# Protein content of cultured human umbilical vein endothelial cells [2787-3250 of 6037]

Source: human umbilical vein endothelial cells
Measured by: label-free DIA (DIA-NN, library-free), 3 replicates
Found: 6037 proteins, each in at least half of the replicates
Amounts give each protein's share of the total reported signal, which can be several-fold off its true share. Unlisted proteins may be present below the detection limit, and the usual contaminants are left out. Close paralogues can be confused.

BCR, Breakpoint cluster region protein; 34 ppm
TJAP1, Tight junction-associated protein 1; 33 ppm
DDX52, Probable ATP-dependent RNA helicase DDX52; 33 ppm
HEATR5B, HEAT repeat-containing protein 5B; 33 ppm
BAG5, BAG family molecular chaperone regulator 5; 33 ppm
ZNF598, E3 ubiquitin-protein ligase ZNF598; 33 ppm
RTRAF, RNA transcription, translation and transport factor protein; 33 ppm
PRPF3, U4/U6 small nuclear ribonucleoprotein Prp3; 33 ppm
SREK1, Splicing regulatory glutamine/lysine-rich protein 1; 33 ppm
NRDC, Nardilysin; 33 ppm
MAP2K2, Dual specificity mitogen-activated protein kinase kinase 2; 33 ppm
PTDSS2, Phosphatidylserine synthase 2; 33 ppm
PC, Pyruvate carboxylase, mitochondrial; 33 ppm
INTS11, Integrator complex subunit 11; 33 ppm
TMEM106B, Transmembrane protein 106B; 33 ppm
TBCA, Tubulin-specific chaperone A; 33 ppm
CNPY4, Protein canopy homolog 4; 33 ppm
WASF2, Actin-binding protein WASF2; 33 ppm
SHOC2, Leucine-rich repeat protein SHOC-2; 33 ppm
SNX5, Sorting nexin-5; 33 ppm
COPS4, COP9 signalosome complex subunit 4; 33 ppm
SLC25A22, Mitochondrial glutamate carrier 1; 33 ppm
IFIT1, Antiviral innate immune response effector IFIT1; 33 ppm
PREB, Guanine nucleotide-exchange factor SEC12; 33 ppm
ACAT2, Acetyl-CoA acetyltransferase, cytosolic; 33 ppm
TMEM201, Transmembrane protein 201; 33 ppm
NCBP2AS2, Protein NCBP2AS2; 33 ppm
PTPN9, Tyrosine-protein phosphatase non-receptor type 9; 33 ppm
FMNL2, Formin-like protein 2; 33 ppm
SPNS1, Protein spinster homolog 1; 33 ppm
LARS2, Leucine--tRNA ligase, mitochondrial; 33 ppm
GDF15, Growth/differentiation factor 15; 33 ppm
RAP2C, Ras-related protein Rap-2c; 33 ppm
CBR3, Carbonyl reductase [NADPH] 3; 33 ppm
YME1L1, ATP-dependent zinc metalloprotease YME1L1; 33 ppm
PYGL, Glycogen phosphorylase, liver form; 33 ppm
PTPN11, Tyrosine-protein phosphatase non-receptor type 11; 33 ppm
LLGL1, Lethal(2) giant larvae protein homolog 1; 33 ppm
RFC4, Replication factor C subunit 4; 33 ppm
KDM1A, Lysine-specific histone demethylase 1A; 33 ppm
PNO1, RNA-binding protein PNO1; 33 ppm
RTN3, Reticulon-3; 33 ppm
TBCB, Tubulin-folding cofactor B; 33 ppm
GTF3C5, General transcription factor 3C polypeptide 5; 33 ppm
CUL4A, Cullin-4A; 33 ppm
EPHB4, Ephrin type-B receptor 4; 33 ppm
PRKCA, Protein kinase C alpha type; 33 ppm
AGPAT5, 1-acyl-sn-glycerol-3-phosphate acyltransferase epsilon; 33 ppm
RAB21, Ras-related protein Rab-21; 33 ppm
AGO2, Protein argonaute-2; 33 ppm
IFI27, Interferon alpha-inducible protein 27, mitochondrial; 33 ppm
PRRC2A, Protein PRRC2A; 33 ppm
POLR2H, DNA-directed RNA polymerases I, II, and III subunit RPABC3; 33 ppm
ANAPC4, Anaphase-promoting complex subunit 4; 32 ppm
SMYD5, Protein-lysine N-trimethyltransferase SMYD5; 32 ppm
SRGAP2/SRGAP1, SLIT-ROBO Rho GTPase-activating protein 2; 32 ppm
GALNT6, Polypeptide N-acetylgalactosaminyltransferase 6; 32 ppm
DDX24, ATP-dependent RNA helicase DDX24; 32 ppm
CETN2, Centrin-2; 32 ppm
TBCC, Tubulin-specific chaperone C; 32 ppm
ERCC3, General transcription and DNA repair factor IIH helicase/translocase subunit XPB; 32 ppm
PPP1R8, Nuclear inhibitor of protein phosphatase 1; 32 ppm
RBM15, RNA-binding protein 15; 32 ppm
C11orf98, Uncharacterized protein C11orf98; 32 ppm
NADK2, NAD kinase 2, mitochondrial; 32 ppm
THOC2, THO complex subunit 2; 32 ppm
RBM42, RNA-binding protein 42; 32 ppm
EML3, Echinoderm microtubule-associated protein-like 3; 32 ppm
PRRC2B, Protein PRRC2B; 32 ppm
GLIPR2, Golgi-associated plant pathogenesis-related protein 1; 32 ppm
MRGBP, MRG/MORF4L-binding protein; 32 ppm
ARSB, Arylsulfatase B; 32 ppm
RP2, Protein XRP2; 32 ppm
HSD17B2, 17-beta-hydroxysteroid dehydrogenase type 2; 32 ppm
FEN1, Flap endonuclease 1; 32 ppm
FNBP1L, Formin-binding protein 1-like; 32 ppm
SLC35B2, Adenosine 3'-phospho 5'-phosphosulfate transporter 1; 32 ppm
TTC27, Tetratricopeptide repeat protein 27; 32 ppm
TMEM256, Transmembrane protein 256; 32 ppm
ARHGAP31, Rho GTPase-activating protein 31; 32 ppm
RRP1B, Ribosomal RNA processing protein 1 homolog B; 32 ppm
HDHD2, Haloacid dehalogenase-like hydrolase domain-containing protein 2; 32 ppm
TCOF1, Treacle protein; 32 ppm
HSPA12A, Heat shock 70 kDa protein 12A; 32 ppm
VRK1, Serine/threonine-protein kinase VRK1; 32 ppm
CDK5, Cyclin-dependent kinase 5; 32 ppm
ZMYND8, MYND-type zinc finger-containing chromatin reader ZMYND8; 32 ppm
FGD4, FYVE, RhoGEF and PH domain-containing protein 4; 32 ppm
IPO11, Importin-11; 32 ppm
LRRFIP2, Leucine-rich repeat flightless-interacting protein 2; 32 ppm
AFAP1, Actin filament-associated protein 1; 32 ppm
RSL24D1, Probable ribosome biogenesis protein RLP24; 32 ppm
MSI2, RNA-binding protein Musashi homolog 2; 32 ppm
GSK3A, Glycogen synthase kinase-3 alpha; 32 ppm
MTHFD2, Bifunctional methylenetetrahydrofolate dehydrogenase/cyclohydrolase, mitochondrial; 32 ppm
EMC2, ER membrane protein complex subunit 2; 32 ppm
GLMP, Glycosylated lysosomal membrane protein; 32 ppm
PARN, Poly(A)-specific ribonuclease PARN; 32 ppm
SLC31A1, High affinity copper uptake protein 1; 32 ppm
MT-CO1, Cytochrome c oxidase subunit 1; 32 ppm
MCRIP1, Mapk-regulated corepressor-interacting protein 1; 31 ppm
NIF3L1, NIF3-like protein 1; 31 ppm
MRPL43, Large ribosomal subunit protein mL43; 31 ppm
TRAPPC5, Trafficking protein particle complex subunit 5; 31 ppm
BCO1, Beta,beta-carotene 15,15'-dioxygenase; 31 ppm
RNF169, E3 ubiquitin-protein ligase RNF169; 31 ppm
CCDC137, Coiled-coil domain-containing protein 137; 31 ppm
HOMER3, Homer protein homolog 3; 31 ppm
VPS33B, Vacuolar protein sorting-associated protein 33B; 31 ppm
FXR2, RNA-binding protein FXR2; 31 ppm
IGF2R, Cation-independent mannose-6-phosphate receptor; 31 ppm
NOL10, Nucleolar protein 10; 31 ppm
UXS1, UDP-glucuronic acid decarboxylase 1; 31 ppm
MOB3A, MOB kinase activator 3A; 31 ppm
MROH1, Maestro heat-like repeat-containing protein family member 1; 31 ppm
CC2D1A, Coiled-coil and C2 domain-containing protein 1A; 31 ppm
ELAVL2, ELAV-like protein 2; 31 ppm
YLPM1, YLP motif-containing protein 1; 31 ppm
CUL3, Cullin-3; 31 ppm
SH3BGRL, Adapter SH3BGRL; 31 ppm
HERC4, Probable E3 ubiquitin-protein ligase HERC4; 31 ppm
TRIM21, E3 ubiquitin-protein ligase TRIM21; 31 ppm
KLHL4, Kelch-like protein 4; 31 ppm
DYM, Dymeclin; 31 ppm
CCDC50, Coiled-coil domain-containing protein 50; 31 ppm
CCND1, G1/S-specific cyclin-D1; 31 ppm
SHROOM2, Protein Shroom2; 31 ppm
HS1BP3, HCLS1-binding protein 3; 31 ppm
TDP1, Tyrosyl-DNA phosphodiesterase 1; 31 ppm
UBQLN1, Ubiquilin-1; 31 ppm
FAHD2A, Oxaloacetate tautomerase FAHD2A, mitochondrial; 31 ppm
MOV10, Helicase MOV-10; 31 ppm
SH2D3C, SH2 domain-containing protein 3C; 31 ppm
AXL, Tyrosine-protein kinase receptor UFO; 31 ppm
HID1, Protein HID1; 31 ppm
NUP153, Nuclear pore complex protein Nup153; 31 ppm
PPP1R14B, Protein phosphatase 1 regulatory subunit 14B; 31 ppm
TPRG1L, Tumor protein p63-regulated gene 1-like protein; 31 ppm
RAB12, Ras-related protein Rab-12; 31 ppm
CDC23, Cell division cycle protein 23 homolog; 31 ppm
MTA1, Metastasis-associated protein MTA1; 31 ppm
GBA2, Non-lysosomal glucosylceramidase; 31 ppm
QSOX1, Sulfhydryl oxidase 1; 31 ppm
PYM1, Partner of Y14 and mago; 31 ppm
CFAP20, Cilia- and flagella-associated protein 20; 31 ppm
ATP6V0A1, V-type proton ATPase 116 kDa subunit a 1; 30 ppm
POLR1B, DNA-directed RNA polymerase I subunit RPA2; 30 ppm
CDK5RAP3, CDK5 regulatory subunit-associated protein 3; 30 ppm
FCF1, rRNA-processing protein FCF1 homolog; 30 ppm
GPC1, Glypican-1; 30 ppm
PEX11B, Peroxisomal membrane protein 11B; 30 ppm
CUL1, Cullin-1; 30 ppm
SOAT1, Sterol O-acyltransferase 1; 30 ppm
CDK9, Cyclin-dependent kinase 9; 30 ppm
TBC1D24, TBC1 domain family member 24; 30 ppm
MTARC2, Mitochondrial amidoxime reducing component 2; 30 ppm
ZDHHC21, Palmitoyltransferase ZDHHC21; 30 ppm
ATP6V1D, V-type proton ATPase subunit D; 30 ppm
ERGIC3, Endoplasmic reticulum-Golgi intermediate compartment protein 3; 30 ppm
SSU72, RNA polymerase II subunit A C-terminal domain phosphatase SSU72; 30 ppm
MPHOSPH10, U3 small nucleolar ribonucleoprotein protein MPP10; 30 ppm
HK2, Hexokinase-2; 30 ppm
TGFBR2, TGF-beta receptor type-2; 30 ppm
SCAMP2, Secretory carrier-associated membrane protein 2; 30 ppm
RFC1, Replication factor C subunit 1; 30 ppm
PIP4K2B, Phosphatidylinositol 5-phosphate 4-kinase type-2 beta; 30 ppm
OCRL, Inositol polyphosphate 5-phosphatase OCRL; 30 ppm
DHFR, Dihydrofolate reductase; 30 ppm
NUDT2, Bis(5'-nucleosyl)-tetraphosphatase [asymmetrical]; 30 ppm
IFIH1, Interferon-induced helicase C domain-containing protein 1; 30 ppm
SHFL, Shiftless antiviral inhibitor of ribosomal frameshifting protein; 30 ppm
CPSF2, Cleavage and polyadenylation specificity factor subunit 2; 30 ppm
MED1, Mediator of RNA polymerase II transcription subunit 1; 30 ppm
KIF13B, Kinesin-like protein KIF13B; 30 ppm
MRPL48, Large ribosomal subunit protein mL48; 30 ppm
POGLUT2, Protein O-glucosyltransferase 2; 30 ppm
GIPC1, PDZ domain-containing protein GIPC1; 30 ppm
GUK1, Guanylate kinase; 30 ppm
ELP1, Elongator complex protein 1; 30 ppm
MAN1B1, Endoplasmic reticulum mannosyl-oligosaccharide 1,2-alpha-mannosidase; 30 ppm
MMGT1, ER membrane protein complex subunit 5; 30 ppm
LPXN, Leupaxin; 30 ppm
UBLCP1, Ubiquitin-like domain-containing CTD phosphatase 1; 30 ppm
TBC1D15, TBC1 domain family member 15; 30 ppm
SIRT2, NAD-dependent protein deacetylase sirtuin-2; 30 ppm
UCK2, Uridine-cytidine kinase 2; 30 ppm
SLC35E1, Solute carrier family 35 member E1; 30 ppm
KDM3B, Lysine-specific demethylase 3B; 30 ppm
VPS39, Vam6/Vps39-like protein; 29 ppm
SRPK1, SRSF protein kinase 1; 29 ppm
ARFRP1, ADP-ribosylation factor-related protein 1; 29 ppm
RRP1, Ribosomal RNA processing protein 1 homolog A; 29 ppm
URI1, Unconventional prefoldin RPB5 interactor 1; 29 ppm
PPOX, Protoporphyrinogen oxidase; 29 ppm
DLG3, Disks large homolog 3; 29 ppm
STX5, Syntaxin-5; 29 ppm
SEC61B, Protein transport protein Sec61 subunit beta; 29 ppm
MFN2, Mitofusin-2; 29 ppm
TNFAIP8L3, Tumor necrosis factor alpha-induced protein 8-like protein 3; 29 ppm
SLC12A9, Solute carrier family 12 member 9; 29 ppm
CDK7, Cyclin-dependent kinase 7; 29 ppm
LMO7, LIM domain only protein 7; 29 ppm
SLC16A1, Monocarboxylate transporter 1; 29 ppm
APOBEC3C, DNA dC->dU-editing enzyme APOBEC-3C; 29 ppm
CDK1, Cyclin-dependent kinase 1; 29 ppm
SNX8, Sorting nexin-8; 29 ppm
SELENOF, Selenoprotein F; 29 ppm
NAA40, N-alpha-acetyltransferase 40; 29 ppm
RPS6KB1, Ribosomal protein S6 kinase beta-1; 29 ppm
MGAT1, Alpha-1,3-mannosyl-glycoprotein 2-beta-N-acetylglucosaminyltransferase; 29 ppm
IRGQ, Immunity-related GTPase family Q protein; 29 ppm
PLRG1, Pleiotropic regulator 1; 29 ppm
RBMS3, RNA-binding motif, single-stranded-interacting protein 3; 29 ppm
APBB2, Amyloid beta precursor protein binding family B member 2; 29 ppm
NFS1, Cysteine desulfurase; 29 ppm
NT5C2, Cytosolic purine 5'-nucleotidase; 29 ppm
PCDH1, Protocadherin-1; 29 ppm
RAB22A, Ras-related protein Rab-22A; 29 ppm
RCE1, CAAX prenyl protease 2; 29 ppm
PRKAA1, 5'-AMP-activated protein kinase catalytic subunit alpha-1; 29 ppm
ABHD5, 1-acylglycerol-3-phosphate O-acyltransferase ABHD5; 29 ppm
EHHADH, Peroxisomal bifunctional enzyme; 29 ppm
PRXL2C, Peroxiredoxin-like 2C; 29 ppm
RRP9, U3 small nucleolar RNA-interacting protein 2; 29 ppm
NIT1, Deaminated glutathione amidase; 29 ppm
TYMS, Thymidylate synthase; 29 ppm
NOA1, Nitric oxide-associated protein 1; 29 ppm
EXOC3, Exocyst complex component 3; 29 ppm
FAM98B, Protein FAM98B; 29 ppm
SLC35B1, Solute carrier family 35 member B1; 29 ppm
ERVK-7/ERVK-19, Endogenous retrovirus group K member 7 Pol protein; 29 ppm
LAMTOR1, Ragulator complex protein LAMTOR1; 29 ppm
SMAP1, Stromal membrane-associated protein 1; 29 ppm
PAM16, Mitochondrial import inner membrane translocase subunit TIM16; 28 ppm
TIMM21, Mitochondrial import inner membrane translocase subunit Tim21; 28 ppm
NUDCD1, NudC domain-containing protein 1; 28 ppm
NCBP2, Nuclear cap-binding protein subunit 2; 28 ppm
RIDA, 2-iminobutanoate/2-iminopropanoate deaminase; 28 ppm
CFDP1, Craniofacial development protein 1; 28 ppm
MCCC1, Methylcrotonoyl-CoA carboxylase subunit alpha, mitochondrial; 28 ppm
MAP2K3, Dual specificity mitogen-activated protein kinase kinase 3; 28 ppm
MRM3, rRNA methyltransferase 3, mitochondrial; 28 ppm
DCXR, L-xylulose reductase; 28 ppm
ARMC6, Armadillo repeat-containing protein 6; 28 ppm
ANKRD50, Ankyrin repeat domain-containing protein 50; 28 ppm
EBAG9, Receptor-binding cancer antigen expressed on SiSo cells; 28 ppm
NAPRT, Nicotinate phosphoribosyltransferase; 28 ppm
GIPC2, PDZ domain-containing protein GIPC2; 28 ppm
AFG2A, ATPase family gene 2 protein homolog A; 28 ppm
AARS2, Alanine--tRNA ligase, mitochondrial; 28 ppm
TXNRD2, Thioredoxin reductase 2, mitochondrial; 28 ppm
SPAG7, Sperm-associated antigen 7; 28 ppm
TCAF1, TRPM8 channel-associated factor 1; 28 ppm
LARP7, La-related protein 7; 28 ppm
DNPH1, 5-hydroxymethyl-dUMP N-hydrolase; 28 ppm
PLGRKT, Plasminogen receptor (KT); 28 ppm
NRCAM, Neuronal cell adhesion molecule; 28 ppm
HDGFL3, Hepatoma-derived growth factor-related protein 3; 28 ppm
CYP51A1, Lanosterol 14-alpha demethylase; 28 ppm
MIA2, Melanoma inhibitory activity protein 2; 28 ppm
SYNE1, Nesprin-1; 28 ppm
TRIP13, Pachytene checkpoint protein 2 homolog; 28 ppm
MOSPD2, Motile sperm domain-containing protein 2; 28 ppm
TSEN34, tRNA-splicing endonuclease subunit Sen34; 28 ppm
TAF7, Transcription initiation factor TFIID subunit 7; 28 ppm
CYB5B, Cytochrome b5 type B; 28 ppm
ERGIC2, Endoplasmic reticulum-Golgi intermediate compartment protein 2; 28 ppm
WDR74, WD repeat-containing protein 74; 28 ppm
HACL1, 2-hydroxyacyl-CoA lyase 1; 28 ppm
MAFF, Transcription factor MafF; 28 ppm
BCAM, Basal cell adhesion molecule; 28 ppm
BPGM, Bisphosphoglycerate mutase; 28 ppm
TBC1D5, TBC1 domain family member 5; 28 ppm
TNFSF4, Tumor necrosis factor ligand superfamily member 4; 28 ppm
TES, Testin; 28 ppm
TRAPPC6B, Trafficking protein particle complex subunit 6B; 28 ppm
MX2, Interferon-induced GTP-binding protein Mx2; 28 ppm
NELFA, Negative elongation factor A; 28 ppm
CEMIP2, Cell surface hyaluronidase CEMIP2; 28 ppm
ASL, Argininosuccinate lyase; 28 ppm
MRPS18A, Large ribosomal subunit protein mL66; 28 ppm
RELN, Reelin; 28 ppm
MIDEAS, Mitotic deacetylase-associated SANT domain protein; 28 ppm
DIMT1, Dimethyladenosine transferase; 27 ppm
GALK2, N-acetylgalactosamine kinase; 27 ppm
GLYR1, Cytokine-like nuclear factor N-PAC; 27 ppm
HEXD, Hexosaminidase D; 27 ppm
FNTB, Protein farnesyltransferase subunit beta; 27 ppm
MT2A, Metallothionein-2; 27 ppm
FKBP14, Peptidyl-prolyl cis-trans isomerase FKBP14; 27 ppm
FYTTD1, UAP56-interacting factor; 27 ppm
UBAP2, Ubiquitin-associated protein 2; 27 ppm
CUSTOS, Protein CUSTOS; 27 ppm
CEBPZ, CCAAT/enhancer-binding protein zeta; 27 ppm
COG3, Conserved oligomeric Golgi complex subunit 3; 27 ppm
ATXN2, Ataxin-2; 27 ppm
HECW2, E3 ubiquitin-protein ligase HECW2; 27 ppm
FUCA2, Plasma alpha-L-fucosidase; 27 ppm
TFCP2, Alpha-globin transcription factor CP2; 27 ppm
PDLIM3, PDZ and LIM domain protein 3; 27 ppm
PANK4, 4'-phosphopantetheine phosphatase; 27 ppm
DPYSL4, Dihydropyrimidinase-related protein 4; 27 ppm
TPST2, Protein-tyrosine sulfotransferase 2; 27 ppm
ITSN2, Intersectin-2; 27 ppm
POP1, Ribonucleases P/MRP protein subunit POP1; 27 ppm
SHROOM4, Protein Shroom4; 27 ppm
DENND4C, DENN domain-containing protein 4C; 27 ppm
SMAD1, Mothers against decapentaplegic homolog 1; 27 ppm
NUBP1, Cytosolic Fe-S cluster assembly factor NUBP1; 27 ppm
PHPT1, 14 kDa phosphohistidine phosphatase; 27 ppm
POLR2C, DNA-directed RNA polymerase II subunit RPB3; 27 ppm
PRKAG1, 5'-AMP-activated protein kinase subunit gamma-1; 27 ppm
GPKOW, G-patch domain and KOW motifs-containing protein; 27 ppm
SPATS2, Spermatogenesis-associated serine-rich protein 2; 27 ppm
HOOK3, Protein Hook homolog 3; 27 ppm
WIPI2, WD repeat domain phosphoinositide-interacting protein 2; 27 ppm
NACC1, Nucleus accumbens-associated protein 1; 27 ppm
LDLRAP1, Low density lipoprotein receptor adapter protein 1; 27 ppm
DAG1, Dystroglycan 1; 27 ppm
DCAKD, Dephospho-CoA kinase domain-containing protein; 27 ppm
KIAA1671, Uncharacterized protein KIAA1671; 27 ppm
SLC25A19, Mitochondrial thiamine pyrophosphate carrier; 27 ppm
VPS41, Vacuolar protein sorting-associated protein 41 homolog; 27 ppm
MYD88, Myeloid differentiation primary response protein MyD88; 27 ppm
NFATC2IP, NFATC2-interacting protein; 27 ppm
SMNDC1, Survival of motor neuron-related-splicing factor 30; 27 ppm
BCKDHB, 2-oxoisovalerate dehydrogenase subunit beta, mitochondrial; 27 ppm
SYNM, Synemin; 27 ppm
CTBP1, C-terminal-binding protein 1; 27 ppm
VPS16, Vacuolar protein sorting-associated protein 16 homolog; 27 ppm
IFT25, Intraflagellar transport protein 25 homolog; 27 ppm
EXOSC5, Exosome complex component RRP46; 27 ppm
EXOC6B, Exocyst complex component 6B; 27 ppm
ACAD8, Isobutyryl-CoA dehydrogenase, mitochondrial; 27 ppm
TRIM26, Tripartite motif-containing protein 26; 27 ppm
TMED4, Transmembrane emp24 domain-containing protein 4; 27 ppm
PI4KA, Phosphatidylinositol 4-kinase alpha; 27 ppm
ELP3, Elongator complex protein 3; 27 ppm
CHERP, Calcium homeostasis endoplasmic reticulum protein; 27 ppm
DHX37, Probable ATP-dependent RNA helicase DHX37; 27 ppm
TMEM245, Transmembrane protein 245; 27 ppm
XRN1, 5'-3' exoribonuclease 1; 27 ppm
ASF1A, Histone chaperone ASF1A; 27 ppm
EBNA1BP2, Probable rRNA-processing protein EBP2; 27 ppm
CDC16, Cell division cycle protein 16 homolog; 27 ppm
SDF2, Stromal cell-derived factor 2; 27 ppm
RAB5IF, GEL complex subunit OPTI; 27 ppm
LSM14A, Protein LSM14 homolog A; 27 ppm
GTF3C1, General transcription factor 3C polypeptide 1; 27 ppm
UFSP2, Ufm1-specific protease 2; 27 ppm
ITSN1, Intersectin-1; 27 ppm
MRPL10, Large ribosomal subunit protein uL10m; 27 ppm
PIGU, GPI-anchor transamidase component PIGU; 27 ppm
RAP1GDS1, Rap1 GTPase-GDP dissociation stimulator 1; 27 ppm
AAR2, Protein AAR2 homolog; 26 ppm
QTRT2, Queuine tRNA-ribosyltransferase accessory subunit 2; 26 ppm
NID1, Nidogen-1; 26 ppm
PLIN2, Perilipin-2; 26 ppm
INPP5K, Inositol polyphosphate 5-phosphatase K; 26 ppm
BNIP1, Vesicle transport protein SEC20; 26 ppm
XAB2, Pre-mRNA-splicing factor SYF1; 26 ppm
ERLEC1, Endoplasmic reticulum lectin 1; 26 ppm
DYNLL1, Dynein light chain 1, cytoplasmic; 26 ppm
WDR13, WD repeat-containing protein 13; 26 ppm
DNMT1, DNA (cytosine-5)-methyltransferase 1; 26 ppm
C9JQL5, Putative dispanin subfamily A member 2d; 26 ppm
EML5, Echinoderm microtubule-associated protein-like 5; 26 ppm
ACADM, Medium-chain specific acyl-CoA dehydrogenase, mitochondrial; 26 ppm
MAP4K5, Mitogen-activated protein kinase kinase kinase kinase 5; 26 ppm
SEH1L, Nucleoporin SEH1; 26 ppm
LUC7L, Putative RNA-binding protein Luc7-like 1; 26 ppm
DIAPH2, Protein diaphanous homolog 2; 26 ppm
NMI, N-myc-interactor; 26 ppm
MRPS33, Small ribosomal subunit protein mS33; 26 ppm
MAPK9, Mitogen-activated protein kinase 9; 26 ppm
RNF114, E3 ubiquitin-protein ligase RNF114; 26 ppm
CLU, Clusterin; 26 ppm
PCYT2, Ethanolamine-phosphate cytidylyltransferase; 26 ppm
MSMO1, Methylsterol monooxygenase 1; 26 ppm
MT-ND4, NADH-ubiquinone oxidoreductase chain 4; 26 ppm
TBCD, Tubulin-specific chaperone D; 26 ppm
CAMK2G, Calcium/calmodulin-dependent protein kinase type II subunit gamma; 26 ppm
MAN1A1, Mannosyl-oligosaccharide 1,2-alpha-mannosidase IA; 26 ppm
FOXRED1, FAD-dependent oxidoreductase domain-containing protein 1; 26 ppm
SBNO1, Protein strawberry notch homolog 1; 26 ppm
ASH2L, Set1/Ash2 histone methyltransferase complex subunit ASH2; 26 ppm
CRNKL1, Crooked neck-like protein 1; 26 ppm
MZT2B/MZT2A, Mitotic-spindle organizing protein 2B; 26 ppm
UBA5, Ubiquitin-like modifier-activating enzyme 5; 26 ppm
GATAD2A, Transcriptional repressor p66-alpha; 26 ppm
MPP1, 55 kDa erythrocyte membrane protein; 26 ppm
ZFYVE1, Zinc finger FYVE domain-containing protein 1; 26 ppm
PPAT, Amidophosphoribosyltransferase; 26 ppm
ARFGEF1, Brefeldin A-inhibited guanine nucleotide-exchange protein 1; 26 ppm
GOLGA3, Golgin subfamily A member 3; 26 ppm
PCCB, Propionyl-CoA carboxylase beta chain, mitochondrial; 26 ppm
COPS6, COP9 signalosome complex subunit 6; 26 ppm
CYHR1; 26 ppm
WDR26, WD repeat-containing protein 26; 26 ppm
SGTA, Small glutamine-rich tetratricopeptide repeat-containing protein alpha; 26 ppm
CMPK2, UMP-CMP kinase 2, mitochondrial; 26 ppm
SLFN11, Schlafen family member 11; 26 ppm
FRMD4A, FERM domain-containing protein 4A; 26 ppm
IFT27, Intraflagellar transport protein 27 homolog; 26 ppm
PUDP, Pseudouridine-5'-phosphatase; 26 ppm
DCUN1D5, DCN1-like protein 5; 26 ppm
OTUD6B, Deubiquitinase OTUD6B; 26 ppm
FDFT1, Squalene synthase; 25 ppm
CISD1, CDGSH iron-sulfur domain-containing protein 1; 25 ppm
LANCL2, LanC-like protein 2; 25 ppm
RANBP3, Ran-binding protein 3; 25 ppm
PRPS2/PRPS1, Ribose-phosphate pyrophosphokinase 2; 25 ppm
EMC4, ER membrane protein complex subunit 4; 25 ppm
UBTD1, Ubiquitin domain-containing protein 1; 25 ppm
DLG1, Disks large homolog 1; 25 ppm
PFDN2, Prefoldin subunit 2; 25 ppm
UBE2G1, Ubiquitin-conjugating enzyme E2 G1; 25 ppm
RIPOR1, Rho family-interacting cell polarization regulator 1; 25 ppm
KIF5C/KIF5B, Kinesin heavy chain isoform 5C; 25 ppm
EPN1, Epsin-1; 25 ppm
PAPOLA, Poly(A) polymerase alpha; 25 ppm
ARFGAP3, ADP-ribosylation factor GTPase-activating protein 3; 25 ppm
PDE2A, cGMP-dependent 3',5'-cyclic phosphodiesterase; 25 ppm
LPGAT1, Acyl-CoA:lysophosphatidylglycerol acyltransferase 1; 25 ppm
BAZ1A, Bromodomain adjacent to zinc finger domain protein 1A; 25 ppm
METTL3, N(6)-adenosine-methyltransferase catalytic subunit METTL3; 25 ppm
EML1, Echinoderm microtubule-associated protein-like 1; 25 ppm
SPART, Spartin; 25 ppm
ATOX1, Copper transport protein ATOX1; 25 ppm
ARL6IP4, ADP-ribosylation factor-like protein 6-interacting protein 4; 25 ppm
CASP10, Caspase-10; 25 ppm
IRF2BP2, Interferon regulatory factor 2-binding protein 2; 25 ppm
RBBP5, Retinoblastoma-binding protein 5; 25 ppm
TKFC, Triokinase/FMN cyclase; 25 ppm
COMMD1, COMM domain-containing protein 1; 25 ppm
RPP38, Ribonuclease P protein subunit p38; 25 ppm
TNS1, Tensin-1; 25 ppm
SHPK, Sedoheptulokinase; 25 ppm
AKAP8L, A-kinase anchor protein 8-like; 25 ppm
RANBP17/XPO7, Ran-binding protein 17; 25 ppm
EMC10, ER membrane protein complex subunit 10; 25 ppm
FRG1, Protein FRG1; 25 ppm
IMPA1, Inositol monophosphatase 1; 25 ppm
DOCK1, Dedicator of cytokinesis protein 1; 25 ppm
BAZ1B, Tyrosine-protein kinase BAZ1B; 25 ppm
DDI2, Protein DDI1 homolog 2; 25 ppm
SPPL2A, Signal peptide peptidase-like 2A; 25 ppm
CREB1, Cyclic AMP-responsive element-binding protein 1; 25 ppm
MRC2, C-type mannose receptor 2; 25 ppm
STAT5B, Signal transducer and activator of transcription 5B; 25 ppm
GTPBP10, GTP-binding protein 10; 25 ppm
CLASP2, CLIP-associating protein 2; 25 ppm
ELMOD2, ELMO domain-containing protein 2; 25 ppm
INTS13, Integrator complex subunit 13; 25 ppm
FUT11, GDP-fucose protein O-fucosyltransferase 4; 24 ppm
MTM1, Myotubularin; 24 ppm
ETFDH, Electron transfer flavoprotein-ubiquinone oxidoreductase, mitochondrial; 24 ppm
EXOSC7, Exosome complex component RRP42; 24 ppm
EXOC1, Exocyst complex component 1; 24 ppm
VPS50, Syndetin; 24 ppm
ENY2, Transcription and mRNA export factor ENY2; 24 ppm
REPS1, RalBP1-associated Eps domain-containing protein 1; 24 ppm
METTL9, Protein-L-histidine N-pros-methyltransferase; 24 ppm
TRMT112, Multifunctional methyltransferase subunit TRM112-like protein; 24 ppm